**Arabidopsis thaliana CDKC-2 (Cyclin-dependent kinase C-2)**

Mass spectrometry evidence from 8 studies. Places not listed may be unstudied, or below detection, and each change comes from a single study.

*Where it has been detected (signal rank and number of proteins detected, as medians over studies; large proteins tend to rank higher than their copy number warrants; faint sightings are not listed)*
  root  no. 2500 of 6100 (2 studies, 2000 to 3100)
  seed  no. 3000 of 7800 (1 study)
  whole plant  no. 4100 of 10000 (1 study)

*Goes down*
  Arabidopsis thaliana plants; nitrogen starvation vs control with nitrogen, in atg5 knockout: quantified only in atg5 control (n=4)
  Arabidopsis thaliana plants; nitrogen starvation vs control with nitrogen, in atg7 knockout: quantified only in atg7 control (n=4)
  Arabidopsis thaliana plants; nitrogen starvation vs control with nitrogen, in atg8 nine-gene mutant: 2.6x (n=4)

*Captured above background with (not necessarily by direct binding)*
  streptavidin pull-downs from 7-day-old Arabidopsis thaliana seedlings expressing TurboID-Venus-ROP6 vs streptavidin pull-downs from 7-day-old Arabidopsis thaliana seedlings expressing TurboID-YFP; TurboID-ROP6 pull-down vs TurboID-YFP alone, both IAA-treated: 3.3x (n=3)
  GFP-trap pull-downs from nuclei of Arabidopsis thaliana shoot tissue; AP1 pull-down vs YFP alone: 4x (n=3)

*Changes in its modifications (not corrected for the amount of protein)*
  T198 phosphorylation (Q8W4P1): Arabidopsis thaliana suspension cell cultures; phosphite vs phosphate-starved: 9.4x higher (n=3)